# Arabidopsis thaliana TOM5 – Mitochondrial import receptor subunit TOM5 homolog

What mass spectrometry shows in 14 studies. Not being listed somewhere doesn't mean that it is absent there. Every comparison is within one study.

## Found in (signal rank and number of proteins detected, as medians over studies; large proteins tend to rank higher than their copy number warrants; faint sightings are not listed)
embryo — #730 of 1900 (1 study)
dry seed — #1000 of 2800 (1 study)
cultured cells — #1500 of 5100 (2 studies, 1400 to 1700)
seedling — #2200 of 4900 (3 studies, 910 to 2800)
cell suspension culture — #2200 of 4800 (1 study)
whole plant — #3500 of 7700 (2 studies, 3000 to 4000)
seed — #4000 of 7800 (1 study)

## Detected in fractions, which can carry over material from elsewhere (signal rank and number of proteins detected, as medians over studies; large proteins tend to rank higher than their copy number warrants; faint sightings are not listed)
root, plasma membrane — #420 of 4800 (1 study)
chloroplasts — #430 of 3700 (1 study)

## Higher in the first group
pNHP1 line vs wild type — leaves of 28-day-old Arabidopsis thaliana plants — 1.6× (n=3)
light-grown vs dark-grown — Arabidopsis thaliana cell suspension cultures — 1.6× (n=4)

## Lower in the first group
phosphate vs phosphate-starved — Arabidopsis thaliana suspension cell cultures — 1.5× (n=4)
carbon starvation vs control with carbon — Arabidopsis thaliana Col-0 plants — 1.7× (n=4)
nitrogen starvation vs control with nitrogen — Arabidopsis thaliana Col-0 plants — 2.1× (n=4)
carbon starvation vs control with carbon, in atg5 knockout — Arabidopsis thaliana plants — 2.8× (n=4)
carbon starvation vs control with carbon, in atg7 knockout — Arabidopsis thaliana plants — 2.5× (n=4)
carbon starvation vs control with carbon, in atg8 nine-gene mutant — Arabidopsis thaliana plants — 2.1× (n=4)